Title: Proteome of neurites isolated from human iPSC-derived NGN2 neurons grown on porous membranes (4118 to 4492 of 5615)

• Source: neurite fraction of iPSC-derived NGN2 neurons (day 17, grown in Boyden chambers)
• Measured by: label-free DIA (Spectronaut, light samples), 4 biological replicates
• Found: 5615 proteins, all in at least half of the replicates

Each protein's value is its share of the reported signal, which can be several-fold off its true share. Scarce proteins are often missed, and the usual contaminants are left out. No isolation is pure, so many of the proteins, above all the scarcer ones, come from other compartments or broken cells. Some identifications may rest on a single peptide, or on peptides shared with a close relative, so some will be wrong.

Gene	Description	Amount (ppm)	Known location
PCDHGA6	Protocadherin gamma-A6	15	cell membrane
CWC15	Spliceosome-associated protein CWC15 homolog	15	nucleus
NICN1	Nicolin-1	15	nucleus
BBS9	Protein PTHB1	15	cytoplasm and cytoskeleton
TUSC3	Dolichyl-diphosphooligosaccharide--protein glycosyltransferase subunit TUSC3	15	endoplasmic reticulum
SVIL	Supervillin	15	cell membrane and cytoplasm
LZTR1	Leucine-zipper-like transcriptional regulator 1	15	endomembrane system and recycling endosome
MINPP1	Multiple inositol polyphosphate phosphatase 1	15	endoplasmic reticulum and secreted
NRP2	Neuropilin-2	15	membrane and secreted
TGFBR1	TGF-beta receptor type-1	15	cell membrane and cell junction
SH3PXD2A	SH3 and PX domain-containing protein 2A	15	cytoplasm and cell projection
THG1L	Probable tRNA(His) guanylyltransferase	15	cytoplasm and mitochondrion
NUP88	Nuclear pore complex protein Nup88	15	nucleus and nuclear pore complex
HSDL2	Hydroxysteroid dehydrogenase-like protein 2	15	peroxisome and mitochondrion
AMN1	Protein AMN1 homolog	15	
TPST1	Protein-tyrosine sulfotransferase 1	15	Golgi
TMEM63C	Osmosensitive cation channel TMEM63C	15	endoplasmic reticulum and cell membrane
MYO9A	Unconventional myosin-IXa	15	membrane and cytoplasm
ZC3H15	Zinc finger CCCH domain-containing protein 15	15	cytoplasm and nucleus
AMIGO1	Amphoterin-induced protein 1	15	cell membrane and perikaryon
MIF4GD	MIF4G domain-containing protein	15	cytoplasm and nucleus
PGS1	CDP-diacylglycerol--glycerol-3-phosphate 3-phosphatidyltransferase, mitochondrial	15	mitochondrion
LIMK1	LIM domain kinase 1	15	cytoplasm and nucleus
FTL	Ferritin light chain	15	cytoplasmic vesicle and autophagosome
SHISA6	Protein shisa-6	15	membrane and postsynaptic density
NFX1	Transcriptional repressor NF-X1	15	nucleus
TOR2A	Torsin-2A	15	endoplasmic reticulum
IP6K1	Inositol hexakisphosphate kinase 1	15	cytoplasm and nucleus
DNER	Delta and Notch-like epidermal growth factor-related receptor	15	cell membrane
THOC2	THO complex subunit 2	15	nucleus and cytoplasm
RIMOC1	RAB7A-interacting MON1-CCZ1 complex subunit 1	15	cytoplasm and cytosol
SPG21	Maspardin	15	cytoplasm and cytosol
CLCN3	H(+)/Cl(-) exchange transporter 3	15	early endosome membrane and late endosome membrane
POLR2B	DNA-directed RNA polymerase II subunit RPB2	15	nucleus
DGKA	Diacylglycerol kinase alpha	15	cytoplasm and cytosol
SCARB1	Scavenger receptor class B member 1	15	cell membrane and membrane
PCSK2	Neuroendocrine convertase 2	15	cytoplasmic vesicle and secretory vesicle
BAZ1B	Tyrosine-protein kinase BAZ1B	15	nucleus
SMG5	Nonsense-mediated mRNA decay factor SMG5	15	cytoplasm and nucleus
FAM171A1	Protein FAM171A1	15	cell membrane
DUSP23	Dual specificity protein phosphatase 23	15	cytoplasm and cytosol
MOSPD2	Motile sperm domain-containing protein 2	15	endoplasmic reticulum
GPR158	Metabotropic glycine receptor	15	cell membrane and postsynaptic cell membrane
TSC22D4	TSC22 domain family protein 4	15	nucleus and cytoplasm
TYW5	tRNA wybutosine-synthesizing protein 5	15	
CLDN6	Claudin-6	15	cell junction and tight junction
GRM4	Metabotropic glutamate receptor 4	15	cell membrane
GUF1	Translation factor GUF1, mitochondrial	15	mitochondrion
MICU1	Calcium uptake protein 1, mitochondrial	15	mitochondrion
DHX38	Pre-mRNA-splicing factor ATP-dependent RNA helicase PRP16	15	nucleus
DPP8	Dipeptidyl peptidase 8	15	cytoplasm
PISD	Phosphatidylserine decarboxylase proenzyme, mitochondrial	15	mitochondrion and cytoplasm
INPP5E	Phosphatidylinositol polyphosphate 5-phosphatase type IV	15	cytoplasm and cytoskeleton
GALNS	N-acetylgalactosamine-6-sulfatase	15	lysosome
CPTP	Ceramide-1-phosphate transfer protein	15	cytoplasm and cytosol
USP19	Ubiquitin carboxyl-terminal hydrolase 19	15	endoplasmic reticulum
ANKMY2	Ankyrin repeat and MYND domain-containing protein 2	15	cell projection and cilium
SLC25A26	Mitochondrial S-adenosylmethionine carrier protein	15	mitochondrion
SHC3	SHC-transforming protein 3	15	
BAD	Bcl2-associated agonist of cell death	15	mitochondrion and cytoplasm
TST	Thiosulfate sulfurtransferase	15	mitochondrion
AKR1C3	Aldo-keto reductase family 1 member C3	15	cytoplasm
RALY	RNA-binding protein Raly	15	nucleus
UBE3B	Ubiquitin-protein ligase E3B	15	postsynaptic density
PIK3C3	Phosphatidylinositol 3-kinase catalytic subunit type 3	15	midbody and late endosome
DNAJC16	DnaJ homolog subfamily C member 16	14	endoplasmic reticulum
GFRA2	GDNF family receptor alpha-2	14	cell membrane
RRAGA	Ras-related GTP-binding protein A	14	cytoplasm and nucleus
TMEM143	Transmembrane protein 143	14	membrane
ISCA1	Iron-sulfur cluster assembly 1 homolog, mitochondrial	14	mitochondrion
DDX42	ATP-dependent RNA helicase DDX42	14	cytoplasm and nucleus
GOLGA2	Golgin subfamily A member 2	14	Golgi and endoplasmic reticulum
ANK1	Ankyrin-1	14	cytoplasm and cytoskeleton
XPNPEP3	Xaa-Pro aminopeptidase 3	14	mitochondrion and cytoplasm
MOB1B/MOB1A	MOB kinase activator 1B	14	cytoplasm and nucleus
IFT81	Intraflagellar transport protein 81 homolog	14	cell projection and cilium
IPO11	Importin-11	14	cytoplasm and nucleus
AIMP2	Aminoacyl tRNA synthase complex-interacting multifunctional protein 2	14	cytoplasm and cytosol
SDHD	Succinate dehydrogenase [ubiquinone] cytochrome b small subunit, mitochondrial	14	mitochondrion
CSNK1G2	Casein kinase I isoform gamma-2	14	cytoplasm and cell cortex
ACSL6	Long-chain-fatty-acid--CoA ligase 6	14	mitochondrion and peroxisome
TMEM200A	Transmembrane protein 200A	14	membrane
SLIT2	Slit homolog 2 protein	14	secreted
AP4S1	AP-4 complex subunit sigma-1	14	Golgi
ANXA1	Annexin A1	14	nucleus and cytoplasm
ERLEC1	Endoplasmic reticulum lectin 1	14	endoplasmic reticulum
LARP6	La-related protein 6	14	cytoplasm and nucleus
MTHFR	Methylenetetrahydrofolate reductase (NADPH)	14	
SNX16	Sorting nexin-16	14	early endosome membrane and late endosome membrane
SENP8	Sentrin-specific protease 8	14	
RSPRY1	RING finger and SPRY domain-containing protein 1	14	secreted
TRIM25	E3 ubiquitin/ISG15 ligase TRIM25	14	cytoplasm and stress granule
ANKIB1	Ankyrin repeat and IBR domain-containing protein 1	14	
SETBP1	SET-binding protein	14	nucleus
D2HGDH	D-2-hydroxyglutarate dehydrogenase, mitochondrial	14	mitochondrion
PCDHB5	Protocadherin beta-5	14	cell membrane
FCSK	L-fucose kinase	14	
RECQL5	ATP-dependent DNA helicase Q5	14	nucleus and nucleoplasm
SSRP1	FACT complex subunit SSRP1	14	nucleus and nucleolus
OS9	Protein OS-9	14	endoplasmic reticulum
OXSM	3-oxoacyl-[acyl-carrier-protein] synthase, mitochondrial	14	mitochondrion
BABAM2	BRISC and BRCA1-A complex member 2	14	cytoplasm and nucleus
JAG2	Protein jagged-2	14	membrane
GNB1L	Guanine nucleotide-binding protein subunit beta-like protein 1	14	cytoplasm and nucleus
HSD17B11	Estradiol 17-beta-dehydrogenase 11	14	endoplasmic reticulum and lipid droplet
CALB1	Calbindin	14	
PPP1R14B	Protein phosphatase 1 regulatory subunit 14B	14	cytoplasm
LIPE	Hormone-sensitive lipase	14	cell membrane and membrane
SH3BP1	SH3 domain-binding protein 1	14	cell projection and cell junction
PALD1	Paladin	14	cytoplasm and cytosol
PTGR2	Prostaglandin reductase 2	14	cytoplasm
STARD10	START domain-containing protein 10	14	cell projection and cilium
NOP56	Nucleolar protein 56	14	nucleus and nucleolus
CHAF1A	Chromatin assembly factor 1 subunit A	14	nucleus
DGKQ	Diacylglycerol kinase theta	14	cytoplasm and cytosol
ARHGEF40	Rho guanine nucleotide exchange factor 40	14	cytoplasm
ICMT	Protein-S-isoprenylcysteine O-methyltransferase	14	endoplasmic reticulum
TELO2	Telomere length regulation protein TEL2 homolog	14	cytoplasm and membrane
NECTIN3	Nectin-3	14	cell membrane and postsynaptic cell membrane
DFFA	DNA fragmentation factor subunit alpha	14	cytoplasm
FNDC3A	Fibronectin type-III domain-containing protein 3A	14	Golgi
WDR70	WD repeat-containing protein 70	14	
USP11	Ubiquitin carboxyl-terminal hydrolase 11	14	nucleus and cytoplasm
NUP37	Nucleoporin Nup37	14	chromosome and centromere
NCOA7	Nuclear receptor coactivator 7	14	nucleus
ABHD17C	Alpha/beta hydrolase domain-containing protein 17C	14	recycling endosome membrane and cell projection
CLCC1	Chloride channel CLIC-like protein 1	14	endoplasmic reticulum
UFL1	E3 UFM1-protein ligase 1	14	endoplasmic reticulum and cytoplasm
BPNT2	Golgi-resident adenosine 3',5'-bisphosphate 3'-phosphatase	14	Golgi
SEC23B	Protein transport protein Sec23B	14	cytoplasmic vesicle and copii-coated vesicle membrane
PRKX	cAMP-dependent protein kinase catalytic subunit PRKX	14	cytoplasm and nucleus
NPC1	NPC intracellular cholesterol transporter 1	14	late endosome membrane and lysosome
CUL4A	Cullin-4A	14	
DVL2	Segment polarity protein dishevelled homolog DVL-2	14	cell membrane and cytoplasm
NDUFAF6	NADH dehydrogenase (ubiquinone) complex I, assembly factor 6	14	mitochondrion and cytoplasm
PRPF38B	Pre-mRNA-splicing factor 38B	14	nucleus
RASSF2	Ras association domain-containing protein 2	14	nucleus and cytoplasm
MAPDA	N6-Methyl-AMP deaminase	14	
PITPNB	Phosphatidylinositol transfer protein beta isoform	14	Golgi and endoplasmic reticulum
DHX29	ATP-dependent RNA helicase DHX29	14	cytoplasm
FBXL18	F-box/LRR-repeat protein 18	14	
RPL8	Large ribosomal subunit protein uL2	14	cytoplasm
NCEH1	Neutral cholesterol ester hydrolase 1	14	cell membrane and microsome
PRPF8	Pre-mRNA-processing-splicing factor 8	14	nucleus
LPAR2	Lysophosphatidic acid receptor 2	13	cell surface and cell membrane
CPNE2	Copine-2	13	cytoplasm and nucleus
ARHGEF4	Rho guanine nucleotide exchange factor 4	13	cytoplasm and cell projection
PLPP6	Polyisoprenoid diphosphate/phosphate phosphohydrolase PLPP6	13	endoplasmic reticulum and nucleus
ELOC	Elongin-C	13	nucleus
CHKB	Choline/ethanolamine kinase	13	
MAP3K10	Mitogen-activated protein kinase kinase kinase 10	13	
TTC38	Tetratricopeptide repeat protein 38	13	
ITGA6	Integrin alpha-6	13	cell membrane
HECTD1	E3 ubiquitin-protein ligase HECTD1	13	
FBXO30	F-box only protein 30	13	
OLFM3	Noelin-3	13	secreted and synapse
PDK2	[Pyruvate dehydrogenase (acetyl-transferring)] kinase isozyme 2, mitochondrial	13	mitochondrion
PEX1	Peroxisomal ATPase PEX1	13	cytoplasm and cytosol
COQ9	Ubiquinone biosynthesis protein COQ9, mitochondrial	13	mitochondrion
TBL2	Transducin beta-like protein 2	13	
MAPKAP1	Target of rapamycin complex 2 subunit MAPKAP1	13	cell membrane and endoplasmic reticulum
TP53BP2	Apoptosis-stimulating of p53 protein 2	13	cytoplasm and perinuclear region
SEC16A	Protein transport protein Sec16A	13	endoplasmic reticulum and Golgi
REEP6	Receptor expression-enhancing protein 6	13	endoplasmic reticulum and cytoplasmic vesicle
NAT1	Arylamine N-acetyltransferase 1	13	cytoplasm
TSPAN7	Tetraspanin-7	13	membrane
NRBP2	Nuclear receptor-binding protein 2	13	cytoplasm
ANXA11	Annexin A11	13	cytoplasm and melanosome
TTC1	Tetratricopeptide repeat protein 1	13	
VAMP7	Vesicle-associated membrane protein 7	13	cytoplasmic vesicle and secretory vesicle membrane
LDLR	Low-density lipoprotein receptor	13	cell membrane and membrane
FAT1	Protocadherin Fat 1	13	cell membrane and nucleus
SLMAP	Sarcolemmal membrane-associated protein	13	cell membrane and sarcolemma
ABHD6	Monoacylglycerol lipase ABHD6	13	late endosome membrane and lysosome
LYST	Lysosomal-trafficking regulator	13	cytoplasm
LIPA	Lysosomal acid lipase/cholesteryl ester hydrolase	13	lysosome
LSM12	Protein LSM12	13	cytoplasm
ELAPOR2	Endosome/lysosome-associated apoptosis and autophagy regulator family member 2	13	cell membrane
STAT5B	Signal transducer and activator of transcription 5B	13	cytoplasm and nucleus
XPO4	Exportin-4	13	cytoplasm and nucleus
RIDA	2-iminobutanoate/2-iminopropanoate deaminase	13	cytoplasm and nucleus
LMO7	LIM domain only protein 7	13	
BCCIP	BRCA2 and CDKN1A-interacting protein	13	nucleus and cytoplasm
SYBU	Syntabulin	13	cytoplasm and cytoskeleton
FBXO32	F-box only protein 32	13	cytoplasm and nucleus
GPRASP2	G-protein coupled receptor-associated sorting protein 2	13	
NHERF2	Na(+)/H(+) exchange regulatory cofactor NHE-RF2	13	endomembrane system and nucleus
MYO1D	Unconventional myosin-Id	13	cytoplasm and perikaryon
PAFAH2	Platelet-activating factor acetylhydrolase 2, cytoplasmic	13	cytoplasm and membrane
LACTB2	Endoribonuclease LACTB2	13	mitochondrion
TMPPE	Transmembrane protein with metallophosphoesterase domain	13	membrane
CDH7	Cadherin-7	13	cell membrane
USP31	Ubiquitin carboxyl-terminal hydrolase 31	13	
PLEKHO2	Pleckstrin homology domain-containing family O member 2	13	
UNK	RING finger protein unkempt homolog	13	cytoplasm
FAM98B	Protein FAM98B	13	nucleus and cytoplasm
UQCC5	Ubiquinol-cytochrome c reductase complex assembly factor 5	13	mitochondrion
RPIA	Ribose-5-phosphate isomerase	13	
EEA1	Early endosome antigen 1	13	cytoplasm and early endosome membrane
OPHN1	Oligophrenin-1	13	postsynapse and presynapse
GRAMD4	GRAM domain-containing protein 4	13	mitochondrion and endoplasmic reticulum
OSBPL1A	Oxysterol-binding protein-related protein 1	13	late endosome
RAPGEF6	Rap guanine nucleotide exchange factor 6	13	cytoplasm and cell membrane
KIRREL3	Kin of IRRE-like protein 3	13	cell membrane and secreted
AMIGO2	Amphoterin-induced protein 2	13	cell membrane and nucleus
MRTFB	Myocardin-related transcription factor B	13	nucleus
COX15	Heme A synthase COX15	13	mitochondrion
U2AF2	Splicing factor U2AF 65 kDa subunit	13	nucleus
AOX1	Aldehyde oxidase	13	cytoplasm
SLC38A1	Sodium-coupled neutral amino acid symporter 1	13	cell membrane
CUL7	Cullin-7	13	cytoplasm and cytoskeleton
FADS3	Fatty acid desaturase 3	13	endoplasmic reticulum
USP22	Ubiquitin carboxyl-terminal hydrolase 22	13	nucleus and cytoplasm
TRIP12	E3 ubiquitin-protein ligase TRIP12	13	nucleus and nucleoplasm
NUDT12	NAD-capped RNA hydrolase NUDT12	13	cytoplasm and peroxisome
TCF25	Ribosome quality control complex subunit TCF25	13	nucleus and cytoplasm
LRFN2	Leucine-rich repeat and fibronectin type-III domain-containing protein 2	13	membrane and synapse
ADCY3	Adenylate cyclase type 3	13	cell membrane and cytoplasm
WDR41	WD repeat-containing protein 41	13	cytoplasm
OSCP1	Protein OSCP1	13	basal cell membrane
TMCC2	Transmembrane and coiled-coil domains protein 2	13	endoplasmic reticulum
HMGB2	High mobility group protein B2	13	nucleus and chromosome
CPT1C	Palmitoyl thioesterase CPT1C	13	cell projection and dendrite
CHRNB2	Neuronal acetylcholine receptor subunit beta-2	13	synaptic cell membrane and cell membrane
FBXO42	F-box only protein 42	13	
POU4F1	POU domain, class 4, transcription factor 1	13	nucleus and cytoplasm
NCKAP5L	Nck-associated protein 5-like	13	cytoplasm and cytoskeleton
RFC3	Replication factor C subunit 3	13	nucleus
AGO2	Protein argonaute-2	13	cytoplasm and p-body
ATP11A	Phospholipid-transporting ATPase IH	13	cell membrane and early endosome
ADAM23	Disintegrin and metalloproteinase domain-containing protein 23	13	cell membrane and secreted
ANKRD17	Ankyrin repeat domain-containing protein 17	13	cytoplasm and nucleus
AGAP2	Arf-GAP with GTPase, ANK repeat and PH domain-containing protein 2	12	cytoplasm and nucleus
BECN1	Beclin-1	12	cytoplasm and Golgi
ARFGAP3	ADP-ribosylation factor GTPase-activating protein 3	12	cytoplasm and Golgi
DHX15	ATP-dependent RNA helicase DHX15	12	nucleus and nucleolus
FASTKD2	FAST kinase domain-containing protein 2, mitochondrial	12	mitochondrion
PIR	Pirin	12	nucleus and cytoplasm
SPR	Sepiapterin reductase	12	cytoplasm
RPLP2	Large ribosomal subunit protein P2	12	
FERRY3	Ferry endosomal RAB5 effector complex subunit 3	12	cytoplasm and early endosome
PI4KB	Phosphatidylinositol 4-kinase beta	12	endomembrane system and mitochondrion
B3GAT3	Galactosylgalactosylxylosylprotein 3-beta-glucuronosyltransferase 3	12	Golgi
AHNAK	Neuroblast differentiation-associated protein AHNAK	12	nucleus
DCHS1	Protocadherin-16	12	cell membrane
PCDHA10	Protocadherin alpha-10	12	cell membrane and secreted
MTHFD2L	Bifunctional methylenetetrahydrofolate dehydrogenase/cyclohydrolase 2, mitochondrial	12	mitochondrion
PIEZO1	Piezo-type mechanosensitive ion channel component 1	12	endoplasmic reticulum and cell membrane
TRAPPC13	Trafficking protein particle complex subunit 13	12	
DNAJB2	DnaJ homolog subfamily B member 2	12	cytoplasm and nucleus
PGBD5	PiggyBac transposable element-derived protein 5	12	nucleus
SCAP	Sterol regulatory element-binding protein cleavage-activating protein	12	endoplasmic reticulum and Golgi
YOD1	Ubiquitin thioesterase OTU1	12	cytoplasm
PARD3	Partitioning defective 3 homolog	12	cytoplasm and endomembrane system
NUDCD2	NudC domain-containing protein 2	12	chromosome and centromere
SLC25A51	Mitochondrial nicotinamide adenine dinucleotide transporter SLC25A51	12	mitochondrion
ABHD5	1-acylglycerol-3-phosphate O-acyltransferase ABHD5	12	cytoplasm and lipid droplet
CRB2	Protein crumbs homolog 2	12	apical cell membrane and cytoplasm
GABPA	GA-binding protein alpha chain	12	nucleus
ASIC4	Acid-sensing ion channel 4	12	cell membrane
CIT	Citron Rho-interacting kinase	12	cytoplasm
CLN5	Bis(monoacylglycero)phosphate synthase CLN5	12	lysosome and membrane
PRTFDC1	Phosphoribosyltransferase domain-containing protein 1	12	
SPRYD3	SPRY domain-containing protein 3	12	
UNC45A	Protein unc-45 homolog A	12	cytoplasm and perinuclear region
GIT2	ARF GTPase-activating protein GIT2	12	
KIAA0319L	Dyslexia-associated protein KIAA0319-like protein	12	cytoplasmic granule membrane and Golgi
SLC12A7	Solute carrier family 12 member 7	12	cell membrane
OVCA2	Esterase OVCA2	12	
USP36	Ubiquitin carboxyl-terminal hydrolase 36	12	nucleus and nucleolus
PDLIM5	PDZ and LIM domain protein 5	12	postsynaptic density and presynapse
CACUL1	CDK2-associated and cullin domain-containing protein 1	12	
NEK7	Serine/threonine-protein kinase Nek7	12	nucleus and cytoplasm
CDK14	Cyclin-dependent kinase 14	12	cell membrane and cytoplasm
DDX56	Probable ATP-dependent RNA helicase DDX56	12	nucleus and nucleolus
GPCPD1	Glycerophosphocholine phosphodiesterase GPCPD1	12	cytoplasm and cytosol
DPH1	2-(3-amino-3-carboxypropyl)histidine synthase subunit 1	12	nucleus and cytoplasm
TARDBP	TAR DNA-binding protein 43	12	nucleus and cytoplasm
SLCO3A1	Solute carrier organic anion transporter family member 3A1	12	basolateral cell membrane and apical cell membrane
TTC21B	Tetratricopeptide repeat protein 21B	12	cytoplasm and cytoskeleton
IQSEC3	IQ motif and SEC7 domain-containing protein 3	12	cytoplasm and postsynaptic density
NQO1	NAD(P)H dehydrogenase [quinone] 1	12	cytoplasm and cytosol
GLA	Alpha-galactosidase A	12	lysosome
NEURL4	Neuralized-like protein 4	12	cytoplasm and cytoskeleton
SDF4	45 kDa calcium-binding protein	12	Golgi and cytoplasm
SDHC	Succinate dehydrogenase cytochrome b560 subunit, mitochondrial	12	mitochondrion
GM2A	Ganglioside GM2 activator	12	lysosome
AKAP8L	A-kinase anchor protein 8-like	12	nucleus and pml body
PRMT2	Protein arginine N-methyltransferase 2	12	cytoplasm and nucleus
SPEN	Msx2-interacting protein	12	nucleus
RIMS3	Regulating synaptic membrane exocytosis protein 3	12	synapse
LUZP1	Leucine zipper protein 1	12	cytoplasm and cytoskeleton
APBB3	Amyloid-beta A4 precursor protein-binding family B member 3	12	cytoplasm and nucleus
HNRNPUL2	Heterogeneous nuclear ribonucleoprotein U-like protein 2	12	nucleus
SNRK	SNF-related serine/threonine-protein kinase	12	nucleus
CNPY3	Protein canopy homolog 3	12	endoplasmic reticulum
GTPBP10	GTP-binding protein 10	12	nucleus and nucleolus
PTEN	Phosphatidylinositol 3,4,5-trisphosphate 3-phosphatase and dual-specificity protein phosphatase PTEN	12	cytoplasm and nucleus
LHFPL4	LHFPL tetraspan subfamily member 4 protein	12	cell projection and dendrite
UBXN7	UBX domain-containing protein 7	12	nucleus
ATP6AP2	Renin receptor	12	endoplasmic reticulum and lysosome
COX6A1	Cytochrome c oxidase subunit 6A1, mitochondrial	12	mitochondrion
CRADD	Death domain-containing protein CRADD	12	cytoplasm and nucleus
EPB41L5	Band 4.1-like protein 5	12	cytoplasm and cell junction
SNRPF	Small nuclear ribonucleoprotein F	12	cytoplasm and cytosol
CIRBP	Cold-inducible RNA-binding protein	12	nucleus and nucleoplasm
HLCS	Biotin--protein ligase	12	cytoplasm and mitochondrion
POFUT2	GDP-fucose protein O-fucosyltransferase 2	12	endoplasmic reticulum and Golgi
PCSK1	Neuroendocrine convertase 1	12	cytoplasmic vesicle and secretory vesicle
DHRS7B	Dehydrogenase/reductase SDR family member 7B	12	endoplasmic reticulum
MRPL51	Large ribosomal subunit protein mL51	12	mitochondrion
GYG1	Glycogenin-1	12	cytoplasm and nucleus
RNF141	RING finger protein 141	12	membrane
NCAPD2	Condensin complex subunit 1	12	nucleus and cytoplasm
PARVA	Alpha-parvin	12	cell junction and focal adhesion
NEB	Nebulin	12	cytoplasm and myofibril
CRTAC1	Cartilage acidic protein 1	11	secreted and extracellular space
C1orf43	Protein C1orf43	11	membrane and Golgi
H1-10	Histone H1.10	11	nucleus and chromosome
LAMA5	Laminin subunit alpha-5	11	secreted and extracellular space
MPC1	Mitochondrial pyruvate carrier 1	11	mitochondrion
NUP85	Nuclear pore complex protein Nup85	11	nucleus and nuclear pore complex
ANAPC2	Anaphase-promoting complex subunit 2	11	
KDELR1	ER lumen protein-retaining receptor 1	11	Golgi and cytoplasmic vesicle
PLOD3	Multifunctional procollagen lysine hydroxylase and glycosyltransferase LH3	11	rough endoplasmic reticulum and endoplasmic reticulum
ISCU	Iron-sulfur cluster assembly enzyme ISCU	11	mitochondrion and cytoplasm
RPL17	Large ribosomal subunit protein uL22	11	cytoplasm
POLR1C	DNA-directed RNA polymerases I and III subunit RPAC1	11	nucleus and nucleolus
SLC17A5	Sialin	11	basolateral cell membrane and cytoplasmic vesicle
PLCH1	1-phosphatidylinositol 4,5-bisphosphate phosphodiesterase eta-1	11	cytoplasm and membrane
HDDC2	5'-deoxynucleotidase HDDC2	11	
HSPA14	Heat shock 70 kDa protein 14	11	cytoplasm and cytosol
BTNL10P	Putative butyrophilin-like protein 10 pseudogene	11	membrane
CNNM4	Metal transporter CNNM4	11	cell membrane
CACNA1A	Voltage-dependent P/Q-type calcium channel subunit alpha-1A	11	cell membrane
RTKN	Rhotekin	11	
AS3MT	Arsenite methyltransferase	11	cytoplasm and cytosol
HOOK3	Protein Hook homolog 3	11	cytoplasm and cytoskeleton
COQ6	Ubiquinone biosynthesis monooxygenase COQ6, mitochondrial	11	mitochondrion and Golgi
LAMA1	Laminin subunit alpha-1	11	secreted and extracellular space
CFAP410	Cilia- and flagella-associated protein 410	11	mitochondrion and cytoplasm
RTRAF	RNA transcription, translation and transport factor protein	11	nucleus and cytoplasm
TPR	Nucleoprotein TPR	11	nucleus and nuclear pore complex
TIMM13	Mitochondrial import inner membrane translocase subunit Tim13	11	mitochondrion
UCKL1	Uridine-cytidine kinase-like 1	11	cytoplasm and nucleus
F8A1	40-kDa huntingtin-associated protein	11	cytoplasm and nucleus
SUCO	SUN domain-containing ossification factor	11	rough endoplasmic reticulum membrane
NUP155	Nuclear pore complex protein Nup155	11	nucleus and nuclear pore complex
GYG2	Glycogenin-2	11	cytoplasm and nucleus
WDR45B	WD repeat domain phosphoinositide-interacting protein 3	11	preautophagosomal structure and lysosome
ABHD14B	Putative protein-lysine deacylase ABHD14B	11	cytoplasm and nucleus
ARMCX6	Protein ARMCX6	11	mitochondrion
PIK3CB	Phosphatidylinositol 4,5-bisphosphate 3-kinase catalytic subunit beta isoform	11	cytoplasm and nucleus
APPL2	DCC-interacting protein 13-beta	11	early endosome membrane and nucleus
PABPN1	Polyadenylate-binding protein 2	11	nucleus and cytoplasm
MEGF8	Multiple epidermal growth factor-like domains protein 8	11	membrane
FARS2	Phenylalanine--tRNA ligase, mitochondrial	11	mitochondrion
BANF1	Barrier-to-autointegration factor	11	nucleus and chromosome
DNAAF5	Dynein axonemal assembly factor 5	11	cytoplasm and dynein axonemal particle
MPP7	MAGUK p55 subfamily member 7	11	membrane and lateral cell membrane
TMEFF2	Tomoregulin-2	11	membrane and secreted
PCBP4	Poly(rC)-binding protein 4	11	cytoplasm
TRPV2	Transient receptor potential cation channel subfamily V member 2	11	cell membrane and cytoplasm
NDUFB11	NADH dehydrogenase [ubiquinone] 1 beta subcomplex subunit 11, mitochondrial	11	mitochondrion
ANAPC5	Anaphase-promoting complex subunit 5	11	nucleus and cytoplasm
BBS1	BBSome complex member BBS1	11	cell projection and cilium membrane
IQGAP1	Ras GTPase-activating-like protein IQGAP1	11	cell membrane and nucleus
ADAM17	Disintegrin and metalloproteinase domain-containing protein 17	11	cell membrane
DNAJB5	DnaJ homolog subfamily B member 5	11	
ELAC2	Zinc phosphodiesterase ELAC protein 2	11	mitochondrion and nucleus
BAZ2A	Bromodomain adjacent to zinc finger domain protein 2A	11	nucleus and nucleolus
VPS28	Vacuolar protein sorting-associated protein 28 homolog	11	cell membrane and late endosome membrane
HEXB	Beta-hexosaminidase subunit beta	11	lysosome and cytoplasmic vesicle
SFT2D2	Vesicle transport protein SFT2B	11	membrane
ASTN2	Astrotactin-2	11	membrane and perikaryon